Zmat2 – histidine--tRNA ligase, Rattus norvegicus

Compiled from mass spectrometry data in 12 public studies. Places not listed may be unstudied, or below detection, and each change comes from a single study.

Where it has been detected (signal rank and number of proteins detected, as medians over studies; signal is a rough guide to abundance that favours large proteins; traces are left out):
- R28 cells; no. 1400 of 4200 (1 study)
- thymus; no. 1400 of 3800 (1 study)
- bone marrow mesenchymal stromal cells; no. 2100 of 7300 (1 study)
- atrial cardiomyocytes; no. 1900 of 4400 (1 study)
- INS-1E cells; no. 3300 of 10000 (1 study)
- INS-1 cells; no. 2600 of 5000 (1 study)
- glomerulus; no. 3500 of 6200 (1 study)
- neurointermediate lobe of pituitary; no. 3800 of 7400 (2 studies, 2600 to 5000)
- heart; no. 3800 of 6700 (1 study)
- kidney tubules; no. 3600 of 5900 (1 study)
- hippocampus; no. 5000 of 8500 (2 studies, 4600 to 5400)

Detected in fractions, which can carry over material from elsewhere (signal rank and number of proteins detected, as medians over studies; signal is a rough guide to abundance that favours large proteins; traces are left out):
- INS-1E cells, membranes; no. 1400 of 9300 (1 study)

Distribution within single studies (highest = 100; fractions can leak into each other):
- fractions of INS-1E cells: membranes 100, whole 31, nucleus 24, cytoplasm 2

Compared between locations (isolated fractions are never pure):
- Rattus norvegicus INS-1E cells | cytoplasm vs total lysate | 22x lower (n=3)
- Rattus norvegicus INS-1E cells | membrane fraction vs total lysate | 2.6x higher (n=3)